Title: Phaeodactylum tricornutum YP_874394.1 (photosystem I ferredoxin-binding protein (chloroplast))

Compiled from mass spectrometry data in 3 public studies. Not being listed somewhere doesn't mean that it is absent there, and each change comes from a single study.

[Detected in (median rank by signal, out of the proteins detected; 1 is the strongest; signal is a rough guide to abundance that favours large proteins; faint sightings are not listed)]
cultured cells; no. 110 of 3800 (3 studies, 15 to 340)
cultured cells (Phaeodactylum tricornutum with Rhodophyticola sp.); no. 320 of 4600 (1 study)
cultured cells (Phaeodactylum tricornutum with Marinobacter sp.); no. 310 of 4300 (1 study)

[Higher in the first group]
cultured Phaeodactylum tricornutum cells; nitrogen starvation (no nitrate) vs nitrogen-rich medium, 7 days: 2.4-fold (n=3)

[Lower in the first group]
Phaeodactylum tricornutum cells acclimated to medium light (200 umol photons m-2 s-1); CpFTSY knockout vs wild type, both acclimated to medium light: 1.9-fold (n=5)